# Arfip Arfaptin, Drosophila melanogaster

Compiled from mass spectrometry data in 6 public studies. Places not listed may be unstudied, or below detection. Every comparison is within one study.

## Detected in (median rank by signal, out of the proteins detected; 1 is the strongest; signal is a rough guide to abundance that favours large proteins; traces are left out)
• head  #3000 of 5800 (2 studies, 2800 to 3200)
• prepupa  #3500 of 6900 (1 study)
• S2R+ cells  #2800 of 4200 (1 study)
• larva  #3100 of 5000 (1 study)
• testis  #3900 of 5700 (1 study)

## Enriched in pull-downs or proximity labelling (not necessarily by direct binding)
• active TurboID-Rab2 Q65L vs inactive TurboID-Rab2 S20N [streptavidin pull-downs of biotinylated proteins from flies with pan-neuronal expression of TurboID-Rab2]: quantified only in Rab2 Q65L active (n=4)